# Dual specificity protein phosphatase OPG106 (OPG106) in Vaccinia virus [P07239]

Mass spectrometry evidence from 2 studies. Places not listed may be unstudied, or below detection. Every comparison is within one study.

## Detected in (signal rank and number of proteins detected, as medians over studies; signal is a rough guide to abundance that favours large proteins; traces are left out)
* HFFF-TERT fibroblasts (Homo sapiens with Vaccinia virus)  #1300 of 7200 (1 study)

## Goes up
* human HFFF-TERT fibroblasts | vaccinia virus 4 h vs 18 h mock | 2.1× (n=3)
* human HFFF-TERT fibroblasts | vaccinia virus 6 h vs 18 h mock | 5.8× (n=3)
* human HFFF-TERT fibroblasts | vaccinia virus 8 h vs 18 h mock | 16× (n=3)
* human HFFF-TERT fibroblasts | vaccinia virus 12 h vs 18 h mock | 36× (n=3); this study has 3 more such comparisons
* human PANC-1 pancreatic carcinoma cells | vvDD-IL15 vaccinia virus infection vs mock | 6× (n=4)
* human PANC-1 pancreatic carcinoma cells | vvDD-IL2 vaccinia virus infection vs mock | 4.8× (n=4)

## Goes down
* human HFFF-TERT fibroblasts | MG132 (from 2 h after infection) vs no MG132, in vaccinia virus infection at 12 h | 3× (n=3)